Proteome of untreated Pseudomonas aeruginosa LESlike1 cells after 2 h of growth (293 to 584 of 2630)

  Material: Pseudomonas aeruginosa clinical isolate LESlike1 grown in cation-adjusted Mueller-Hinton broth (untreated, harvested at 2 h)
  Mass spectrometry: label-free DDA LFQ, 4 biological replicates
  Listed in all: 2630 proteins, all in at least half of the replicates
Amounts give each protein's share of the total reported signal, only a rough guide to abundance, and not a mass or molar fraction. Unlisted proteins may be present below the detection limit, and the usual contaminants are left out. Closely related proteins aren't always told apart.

PA0745 (Probable enoyl-CoA hydratase/isomerase) [Q9I5I4]: 640 ppm; PA0794 (aconitate hydratase) [Q9I5E4]: 640 ppm; liuA (Isovaleryl-CoA dehydrogenase, mitochondrial) [Q9I296]: 640 ppm; PA3691 (DUF4398 domain-containing protein) [Q9HXU9]: 640 ppm; fdnG (Formate dehydrogenase-O, major subunit) [Q14T72]: 630 ppm; recA (Protein RecA) [P08280]: 630 ppm; PA2575 (Nitroreductase domain-containing protein) [Q9I0R1]: 620 ppm; fpr (Ferredoxin--NADP reductase) [Q9HYK7]: 620 ppm; fahA (fumarylacetoacetase) [Q9I2A2]: 620 ppm; PA4502 (Probable binding protein component of ABC transporter) [Q9HVR9]: 610 ppm; ilvE (Branched-chain-amino-acid aminotransferase) [O86428]: 610 ppm; PA1202 (Probable hydrolase) [Q9I4D6]: 610 ppm; spuD (Putrescine-binding periplasmic protein SpuD) [Q9I6J1]: 610 ppm; rhlB (ATP-dependent RNA helicase RhlB) [Q9HXE5]: 600 ppm; ftsA (Cell division protein FtsA) [P47203]: 600 ppm; braC (Leucine-, isoleucine-, valine-, threonine-, and alanine-binding protein) [P21175]: 600 ppm; metG (Methionine--tRNA ligase) [Q9HYC7]: 600 ppm; glyA3 (Serine hydroxymethyltransferase 3) [Q9HVI7]: 590 ppm; htpX (Protease HtpX) [Q9I013]: 590 ppm; PA0102 (Carbonic anhydrase) [Q9I730]: 590 ppm; amgR (DNA-binding dual transcriptional regulator OmpR) [Q9HTY9]: 580 ppm; nqrA (Na(+)-translocating NADH-quinone reductase subunit A) [Q9HZK6]: 580 ppm; topA (DNA topoisomerase 1) [Q9HZJ5]: 580 ppm; PA0400 (Probable cystathionine gamma-lyase) [Q9I6A0]: 570 ppm; nuoG (NADH-quinone oxidoreductase subunit G) [Q9I0J6]: 570 ppm; PA1833 (Probable oxidoreductase) [Q9I2R2]: 570 ppm; PA1011 (Outer membrane protein assembly factor BamC) [Q9I4W2]: 570 ppm; leuA (2-isopropylmalate synthase) [Q9HXK5]: 570 ppm; dapD (2,3,4,5-tetrahydropyridine-2,6-dicarboxylate N-succinyltransferase) [G3XD76]: 570 ppm.
bkdA1 (2-oxoisovalerate dehydrogenase subunit alpha) [Q9I1M2]: 560 ppm; serA (D-3-phosphoglycerate dehydrogenase) [Q9I6H5]: 560 ppm; PA4061 (Thioredoxin) [Q9HWW7]: 560 ppm; galU (UTP--glucose-1-phosphate uridylyltransferase) [Q9I291]: 550 ppm; hisS (Histidine--tRNA ligase) [Q9HXJ5]: 550 ppm; PA3533 (Glutaredoxin) [Q9HY77]: 540 ppm; osmE (Osmotically inducible lipoprotein OsmE) [Q9HUT7]: 540 ppm; PA5005 (Probable carbamoyl transferase) [Q9HUG0]: 530 ppm; PA3822 (Sec translocon accessory complex subunit YajC) [Q9HXI0]: 530 ppm; ppiD (Periplasmic chaperone PpiD) [Q9I2T8]: 530 ppm; pheS (Phenylalanine--tRNA ligase alpha subunit) [Q9I0A3]: 530 ppm; lysC (Aspartokinase) [O69077]: 530 ppm; PA2553 (Probable acyl-CoA thiolase) [Q9I0T1]: 520 ppm; PA4431 (Ubiquinol-cytochrome c reductase iron-sulfur subunit) [Q9HVY4]: 520 ppm; PA4352 (UspA domain-containing protein) [Q9HW49]: 520 ppm; map (Methionine aminopeptidase) [Q9HXY1]: 520 ppm; gmhA (Phosphoheptose isomerase) [Q9HVZ0]: 520 ppm; prpB (2-methylisocitrate lyase) [Q9I5E2]: 510 ppm; arnB (UDP-4-amino-4-deoxy-L-arabinose--oxoglutarate aminotransferase) [Q9HY65]: 510 ppm; PA5285 (Transcriptional regulator SutA RNAP-binding domain-containing protein) [Q9HTR9]: 510 ppm; ilvI (Acetolactate synthase) [Q9HVA0]: 500 ppm; PA3647 (Skp-like protein) [Q9HXY5]: 500 ppm; PA3270 (N-acetyltransferase domain-containing protein) [Q9HYX1]: 500 ppm; glyS (Glycine--tRNA ligase beta subunit) [Q9I7B8]: 500 ppm; glpK2 (Glycerol kinase 2) [Q51390]: 500 ppm; hmgA (Homogentisate 1,2-dioxygenase) [Q9X4G0]: 500 ppm; rpmH (Large ribosomal subunit protein bL34) [P29436]: 500 ppm; pgl (6-phosphogluconolactonase) [Q9X2N2]: 500 ppm; gltX (Glutamate--tRNA ligase) [Q9XCL6]: 490 ppm.
hom (Homoserine dehydrogenase) [P29365]: 490 ppm; lptD (LPS-assembly protein LptD) [Q9I5U2]: 490 ppm; fabZ (3-hydroxyacyl-[acyl-carrier-protein] dehydratase FabZ) [Q9HXY7]: 490 ppm; PA2019 (Resistance-Nodulation-Cell Division (RND) multidrug efflux membrane fusion protein) [G3XD21]: 490 ppm; PA0459 (Probable ClpA/B protease ATP binding subunit) [Q9I659]: 490 ppm; argG (Argininosuccinate synthase) [Q9HY84]: 490 ppm; atpB (ATP synthase subunit a) [Q9HT14]: 490 ppm; ligA (DNA ligase) [Q9I3I4]: 480 ppm; fabF1 (3-oxoacyl-[acyl-carrier-protein] synthase 2) [G3XDA2]: 480 ppm; exaC [Q9HX05]: 480 ppm; lpxC (UDP-3-O-acyl-N-acetylglucosamine deacetylase) [P47205]: 480 ppm; dapB (4-hydroxy-tetrahydrodipicolinate reductase) [P38103]: 480 ppm; mexA (Multidrug resistance protein MexA) [P52477]: 480 ppm; rapA (RNA polymerase-associated protein RapA) [Q9HYT6]: 470 ppm; pmrA (Response regulator protein PmrA) [Q9HV32]: 470 ppm; hfq (RNA-binding protein Hfq) [Q9HUM0]: 470 ppm; panB2 (3-methyl-2-oxobutanoate hydroxymethyltransferase 2) [Q9HV70]: 470 ppm; PA4395 (Cyclic di-GMP-binding protein PA4395) [Q9HW11]: 460 ppm; purH (Bifunctional purine biosynthesis protein PurH) [Q9HUV9]: 460 ppm; PA5201 (S1 motif domain-containing protein) [Q9HTY8]: 450 ppm; lpdV (Dihydrolipoyl dehydrogenase) [Q9I1L9]: 450 ppm; ccoP1 (Cbb3-type cytochrome c oxidase subunit) [Q9I3G5]: 450 ppm; opgG (Glucans biosynthesis protein G) [Q9HUA5]: 450 ppm; PA4495 (DUF541 domain-containing protein) [Q9HVS6]: 450 ppm; surA (Chaperone SurA) [Q9I5U3]: 440 ppm; dapA (4-hydroxy-tetrahydrodipicolinate synthase) [Q9I4W3]: 440 ppm; PA4738 (UPF0337 protein PA4738) [Q9HV61]: 440 ppm; PA0604 (Probable binding protein component of ABC transporter) [Q9I5T4]: 440 ppm; bkdB (Lipoamide acyltransferase component of branched-chain alpha-keto acid dehydrogenase complex) [Q9I1M0]: 440 ppm.
rnr (Ribonuclease R) [Q9HUM7]: 440 ppm; PA5217 (Probable binding protein component of ABC iron transporter PA5217) [Q9HTX3]: 430 ppm; PA0833 (OmpA-like domain-containing protein) [Q9I5A7]: 430 ppm; PA1746 (Macro domain-containing protein) [Q9I2Z1]: 430 ppm; ssb (Single-stranded DNA-binding protein) [P40947]: 430 ppm; metF (Methylenetetrahydrofolate reductase) [Q9I687]: 430 ppm; yidC (Membrane protein insertase YidC) [Q9HT06]: 420 ppm; pctC (Methyl-accepting chemotaxis protein PctC) [Q9HW93]: 420 ppm; PA4686 (Chromosome partitioning protein ParA) [Q9HVA9]: 420 ppm; PA1533 (Nucleoid-associated protein PA1533) [Q9I3I0]: 410 ppm; PA0070 (Glycine zipper domain-containing protein) [Q9I762]: 410 ppm; cobW (Zinc chaperone CobW) [Q9HZQ2]: 410 ppm; bamB (Outer membrane protein assembly factor BamB) [Q9HXJ7]: 410 ppm; PA3712 (Tellurite resistance TerB family protein) [Q9HXS9]: 400 ppm; ppk (Polyphosphate kinase) [P0DP44]: 400 ppm; phaF (Polyhydroxyalkanoate synthesis protein PhaF) [Q9HUC3]: 400 ppm; PA4423 (Penicillin-binding protein activator) [Q9HVZ2]: 400 ppm; PA2815 (Acyl-coenzyme A dehydrogenase) [Q9I028]: 400 ppm; purF (Amidophosphoribosyltransferase) [Q51342]: 400 ppm; fleQ (Transcriptional regulator FleQ) [G3XCV0]: 390 ppm; algP (Transcriptional regulatory protein AlgP) [P15276]: 390 ppm; murA (UDP-N-acetylglucosamine 1-carboxyvinyltransferase) [Q9HVW7]: 390 ppm; tolQ (Tol-Pal system protein TolQ) [P50598]: 390 ppm; bfrB (Bacterioferritin BfrB) [Q9HY79]: 390 ppm; purM (Phosphoribosylformylglycinamidine cyclo-ligase) [Q9I513]: 390 ppm; fimV (Motility hub protein FimV) [Q9HZA6]: 390 ppm; algC (Phosphomannomutase/phosphoglucomutase) [P26276]: 390 ppm; PA4639 (Lipoprotein) [Q9HVF2]: 390 ppm; PA5080 (Proline iminopeptidase) [Q9HUA3]: 380 ppm.
PA2204 (Probable binding protein component of ABC transporter) [Q9I1R3]: 380 ppm; lepA (Elongation factor 4) [Q9I5G8]: 380 ppm; nadE (NH(3)-dependent NAD(+) synthetase) [Q9HUP3]: 380 ppm; PA0308 (Serine aminopeptidase S33 domain-containing protein) [Q9I6I3]: 380 ppm; PA2491 (Probable oxidoreductase) [Q9I0Z1]: 380 ppm; speD (S-adenosylmethionine decarboxylase proenzyme) [Q9I5R7]: 380 ppm; PA0510 (uroporphyrinogen-III C-methyltransferase) [G3XD80]: 370 ppm; suhB (Nus factor SuhB) [Q9HXI4]: 370 ppm; nuoF (NADH-quinone oxidoreductase subunit F) [Q9I0J7]: 370 ppm; iscU (Iron-sulfur cluster assembly scaffold protein IscU) [Q9HXI9]: 370 ppm; rpoZ (DNA-directed RNA polymerase subunit omega) [Q9HTM1]: 370 ppm; PA3040 (DUF883 domain-containing protein) [Q9HZG8]: 370 ppm; PA5134 (Probable carboxyl-terminal protease) [Q9HU50]: 370 ppm; PA1689 (Sulfatase N-terminal domain-containing protein) [Q9I338]: 370 ppm; PA5445 (Probable coenzyme A transferase) [Q9HTC2]: 360 ppm; argJ (Arginine biosynthesis bifunctional protein ArgJ) [Q9HW04]: 360 ppm; trpS (Tryptophan--tRNA ligase) [Q9HVX6]: 360 ppm; PA1560 (Uncharacterized protein) [Q9I3F7]: 360 ppm; ftnA (Bacterial ferritin) [Q9HWF9]: 360 ppm; UPI000188FFEC: 350 ppm; PA3349 (Probable chemotaxis protein) [Q9HYP7]: 350 ppm; secY (Protein translocase subunit SecY) [Q9HWF5]: 350 ppm; panC (Pantothenate synthetase) [Q9HV69]: 350 ppm; pepP (Xaa-Pro aminopeptidase) [Q9HTW6]: 340 ppm; oprM (Outer membrane protein OprM) [Q51487]: 340 ppm; kdpB (Potassium-transporting ATPase ATP-binding subunit) [P57698]: 340 ppm; bkdA2 (2-oxoisovalerate dehydrogenase subunit beta) [Q9I1M1]: 340 ppm; pchD (Pyochelin synthase PchD) [Q9HWG3]: 330 ppm; speE1 (Polyamine aminopropyltransferase 1) [Q9X6R0]: 330 ppm.
mmsA (Methylmalonate-semialdehyde dehydrogenase [acylating]) [P28810]: 330 ppm; mexR (Multidrug resistance operon repressor) [P52003]: 330 ppm; lptE (LPS-assembly lipoprotein LptE) [Q9HX32]: 330 ppm; purT (Formate-dependent phosphoribosylglycinamide formyltransferase) [Q9HXP3]: 330 ppm; parC (DNA topoisomerase 4 subunit A) [Q9HUK1]: 330 ppm; PA3602 (Glutamate synthase domain-containing protein) [Q9HY24]: 330 ppm; PA4689 (Mce/MlaD domain-containing protein) [Q9HVA6]: 330 ppm; ppk2 (GDP-polyphosphate phosphotransferase) [Q9I6Z1]: 320 ppm; PA5436 (Biotin carboxylase) [Q9HTD0]: 320 ppm; purD (Phosphoribosylamine--glycine ligase) [Q9HUV8]: 320 ppm; der (GTPase Der) [Q9HXJ8]: 320 ppm; ilvD (Dihydroxy-acid dehydratase) [Q9I6E0]: 320 ppm; gatC (Glutamyl-tRNA(Gln) amidotransferase subunit C) [Q9HVT9]: 320 ppm; nuoC (NADH-quinone oxidoreductase subunit C/D) [Q9I0J9]: 320 ppm; argB (Acetylglutamate kinase) [Q9HTN2]: 320 ppm; cysK (Cysteine synthase) [Q9I0D3]: 320 ppm; PA1458 (Chemotaxis protein CheA) [G3XCT6]: 320 ppm; prfB (Peptide chain release factor 2) [E1JGJ8]: 320 ppm; PA2541 (Probable CDP-alcohol phosphatidyltransferase) [Q9I0U3]: 320 ppm; spuI (Probable glutamine synthetase) [Q9I6J5]: 320 ppm; PA1969 (Peptidase inhibitor I78 family protein) [Q9I2D5]: 310 ppm; glmS (Glutamine--fructose-6-phosphate aminotransferase [isomerizing]) [Q9HT25]: 310 ppm; cbrB (Alginate biosynthesis transcriptional regulatory protein AlgB) [Q9HV73]: 310 ppm; ohr (Organic hydroperoxide resistance protein) [Q9HZZ3]: 310 ppm; PA5148 (Probable Fe(2+)-trafficking protein) [Q9HU36]: 310 ppm; infA (Translation initiation factor IF-1) [P65116]: 310 ppm; pilQ (Fimbrial assembly protein PilQ) [P34750]: 310 ppm; hemB (Delta-aminolevulinic acid dehydratase) [Q59643]: 310 ppm; ispG (4-hydroxy-3-methylbut-2-en-1-yl diphosphate synthase (flavodoxin)) [Q9HXJ4]: 310 ppm.
oprE (Anaerobically-induced outer membrane porin OprE) [G3XDA5]: 310 ppm; PA2667 (MvaT DNA-binding domain-containing protein) [Q9I0H1]: 310 ppm; proA (Gamma-glutamyl phosphate reductase) [Q9HX20]: 310 ppm; pmbA (PmbA protein) [Q9HVU9]: 310 ppm; PA3481 (Iron-sulfur cluster carrier protein) [Q9HYC8]: 300 ppm; kynU (Kynureninase) [Q9I235]: 300 ppm; fadD1 (Long-chain-fatty-acid--CoA ligase) [Q9HYU4]: 300 ppm; PA1623 (Glutathione S-transferase) [Q9I399]: 300 ppm; PA0856 (DUF2059 domain-containing protein) [Q9I585]: 300 ppm; fur (Ferric uptake regulation protein) [Q03456]: 300 ppm; PA3731 (PspA/IM30 family protein) [Q9HXR1]: 300 ppm; PA5481 (Uncharacterized protein PA5481) [Q9HT89]: 300 ppm; PA4453 (Toluene tolerance protein) [Q9HVW4]: 300 ppm; PA4793 (DUF4136 domain-containing protein) [Q9HV15]: 300 ppm; bamD (Outer membrane protein assembly factor BamD) [P33641]: 300 ppm; clpA (ATP-binding protease component ClpA) [Q9I0L8]: 290 ppm; kdsA (2-dehydro-3-deoxyphosphooctonate aldolase) [Q9ZFK4]: 290 ppm; secG (Protein-export membrane protein SecG) [Q9HV52]: 290 ppm; mexE (Resistance-Nodulation-Cell Division (RND) multidrug efflux membrane fusion protein MexE) [Q9I0Y9]: 290 ppm; PA4842 (DUF2333 family protein) [Q9HUW8]: 290 ppm; PA5505 (Probable TonB-dependent receptor) [Q9HT68]: 290 ppm; PA2116 (Putative hydro-lyase PA2116) [Q9I1Z9]: 290 ppm; ltaE (Low specificity L-threonine aldolase) [Q9HTF1]: 290 ppm; zipA (Cell division protein ZipA) [Q9I3I5]: 290 ppm; rmlB (dTDP-glucose 4,6-dehydratase) [Q9HU24]: 290 ppm; rnk (Nucleoside diphosphate kinase regulator) [Q9HTS6]: 290 ppm; ffh (Signal recognition particle protein) [Q9HXP8]: 290 ppm; obg (GTPase Obg) [Q9HVL8]: 280 ppm; gpmI (2,3-bisphosphoglycerate-independent phosphoglycerate mutase) [Q9HU53]: 280 ppm.
PA3670 (Uncharacterized protein) [Q9HXX0]: 280 ppm; PA0039 (DUF1161 domain-containing protein) [Q9I793]: 280 ppm; PA4400 (8-oxo-dGTP diphosphatase) [Q9HW06]: 280 ppm; PA1772 (Putative 4-hydroxy-4-methyl-2-oxoglutarate aldolase) [Q9I2W7]: 280 ppm; cysS (Cysteine--tRNA ligase) [Q9I2U7]: 280 ppm; PA4463 (Ribosome hibernation promoting factor) [Q9HVV5]: 280 ppm; ubiK (Ubiquinone biosynthesis accessory factor UbiK) [Q9HTR5]: 270 ppm; pmrB (Sensor protein kinase PmrB) [Q9HV31]: 270 ppm; zapE (Cell division protein ZapE) [Q9HVX7]: 270 ppm; ftsE (Cell division ATP-binding protein FtsE) [Q9I6C0]: 270 ppm; PA4576 (endopeptidase La) [Q9HVK8]: 270 ppm; PA0387 (dITP/XTP pyrophosphatase) [Q9I6A8]: 270 ppm; bauC (Malonate-semialdehyde dehydrogenase) [Q9I702]: 260 ppm; PA3801 (Ancillary SecYEG translocon subunit) [Q9HXJ6]: 260 ppm; PA5037 (SPOR domain-containing protein) [Q9HUD4]: 260 ppm; proC (Pyrroline-5-carboxylate reductase) [P22008]: 260 ppm; PA0388 (DUF4426 domain-containing protein) [Q9I6A7]: 260 ppm; PA3468 (Mechanosensing system component YbdG) [Q9HYD8]: 260 ppm; PA4426 (BON domain-containing protein) [Q9HVY9]: 260 ppm; leuB (3-isopropylmalate dehydrogenase) [Q51375]: 260 ppm; nqrF (Na(+)-translocating NADH-quinone reductase subunit F) [Q9HZL1]: 260 ppm; PA4115 (Pyrimidine/purine nucleotide 5'-monophosphate nucleosidase) [Q9HWR5]: 260 ppm; gcvP1 (Glycine dehydrogenase (decarboxylating) 1) [Q9I137]: 260 ppm; PA5258 (Heme biosynthesis operon protein HemX) [Q9HTT7]: 260 ppm; dnaE (DNA polymerase III subunit alpha) [Q9HXZ1]: 260 ppm; nagZ (Beta-hexosaminidase) [Q9HZK0]: 260 ppm; deaD (ATP-dependent RNA helicase DeaD) [Q9I003]: 260 ppm; relA (GTP pyrophosphokinase) [Q9I524]: 260 ppm; aguB (N-carbamoylputrescine amidohydrolase) [Q9I6J8]: 260 ppm.
pilH (Protein PilH) [P43501]: 250 ppm; PA3031 (Lipoprotein YgdI/YgdR-like SH3-like domain-containing protein) [G3XCW5]: 250 ppm; PA1830 (SCP2 domain-containing protein) [Q9I2R5]: 250 ppm; mliC (Membrane-bound lysozyme inhibitor of C-type lysozyme) [Q9I574]: 250 ppm; pntAA (NAD(P) transhydrogenase subunit alpha part 1) [Q14T74]: 250 ppm; argC (N-acetyl-gamma-glutamyl-phosphate reductase) [Q9I5Q9]: 250 ppm; polA (DNA polymerase I) [Q9HT80]: 250 ppm; PA0317 (D-2-hydroxyglutarate dehydrogenase) [Q9I6H4]: 250 ppm; vfr (cAMP-activated global transcriptional regulator Vfr) [P55222]: 250 ppm; PA2800 (VacJ family lipoprotein) [Q9I043]: 250 ppm; dhcB (3-oxoadipate CoA-transferase) [Q9I2A9]: 250 ppm; PA0744 (3-hydroxyisobutyryl-CoA hydrolase) [Q9I5I5]: 250 ppm; xthA (Exodeoxyribonuclease III) [Q9I0T9]: 250 ppm; glmU (Bifunctional protein GlmU) [Q9HT22]: 240 ppm; PA4388 (Uncharacterized protein) [Q9HW16]: 240 ppm; pyrH (Uridylate kinase) [O82852]: 240 ppm; spoOJ (Probable chromosome-partitioning protein ParB) [Q9HT12]: 240 ppm; apaH (Bis(5'-nucleosyl)-tetraphosphatase, symmetrical) [Q9I5U7]: 240 ppm; PA4104 (DoxX family protein) [Q9HWS4]: 240 ppm; PA3613 (Xylulose 5-phosphate/Fructose 6-phosphate phosphoketolase N-terminal domain-containing protein) [Q9HY13]: 240 ppm; bcp (thioredoxin-dependent peroxiredoxin) [Q9I4W5]: 240 ppm; dsbA (Thiol:disulfide interchange protein DsbA) [P0C2B2]: 240 ppm; hldE (Bifunctional protein HldE) [Q9HUG9]: 240 ppm; PA2582 (ProQ/FinO domain-containing protein) [Q9I0Q4]: 240 ppm; hutU (Urocanate hydratase) [Q9HU83]: 240 ppm; PA3187 (Probable ATP-binding component of ABC transporter) [Q9HZ51]: 240 ppm; ubiE (Ubiquinone/menaquinone biosynthesis C-methyltransferase UbiE) [Q9HUC0]: 240 ppm; secF (Protein translocase subunit SecF) [Q9HXI2]: 240 ppm; cc4 (Cytochrome c4) [P00106]: 240 ppm.
sdhC (Succinate dehydrogenase cytochrome b556 subunit) [Q9I3D7]: 240 ppm; PA1789 (UspA domain-containing protein) [Q9I2V3]: 240 ppm; cycB (Cytochrome c5) [Q9HTQ4]: 230 ppm; PA4675 (Ferric aerobactin receptor) [Q9HVC0]: 230 ppm; hupA (DNA-binding protein HU-alpha) [Q9HTL0]: 230 ppm; PA4632 (Peptidase M48 domain-containing protein) [Q9HVF9]: 230 ppm; PA2973 (Probable peptidase) [Q9HZN1]: 230 ppm; nuh (Nonspecific ribonucleoside hydrolase) [Q9I6Y9]: 230 ppm; ilvA1 (L-threonine dehydratase) [Q9I6G0]: 230 ppm; lipA (Lipoyl synthase) [Q9HX25]: 230 ppm; prc (Periplasmic tail-specific protease) [Q9HYY3]: 230 ppm; oxyR (OxyR) [Q9HTL4]: 230 ppm; PA5076 (Probable binding protein component of ABC transporter) [Q9HUA7]: 230 ppm; liuB (Methylcrotonyl-CoA carboxylase, beta-subunit) [Q9I297]: 230 ppm; serC (Phosphoserine aminotransferase) [Q9HZ66]: 230 ppm; astD (N-succinylglutamate 5-semialdehyde dehydrogenase) [O50174]: 230 ppm; glpD (Glycerol-3-phosphate dehydrogenase) [P52111]: 230 ppm; PA1767 (Inactive transglutaminase fused to 7 transmembrane helices) [Q9I2X2]: 220 ppm; PA1809 (Inner membrane ABC transporter permease protein YejB) [Q9I2T5]: 220 ppm; cmpX [G3XCV6]: 220 ppm; dnaA (Chromosomal replication initiator protein DnaA) [Q9I7C5]: 220 ppm; arnC (Undecaprenyl-phosphate 4-deoxy-4-formamido-L-arabinose transferase) [Q9HY64]: 220 ppm; PA4667 (TPR repeat-containing protein PA4667) [P42810]: 220 ppm; carA (Carbamoyl phosphate synthase small chain) [P38098]: 220 ppm; gbuA (Guanidinobutyrase) [Q9I3S3]: 220 ppm; crc (Catabolite repression control protein) [G3XDB0]: 220 ppm; potA (Spermidine/putrescine import ATP-binding protein PotA) [Q9I5T5]: 220 ppm; rmlA (Glucose-1-phosphate thymidylyltransferase) [Q9HU22]: 220 ppm; nfuA (Fe/S biogenesis protein NfuA) [Q9I2P8]: 220 ppm.
uvrA (UvrABC system protein A) [Q9HWG0]: 220 ppm; glyQ (Glycine--tRNA ligase alpha subunit) [Q9I7B7]: 220 ppm.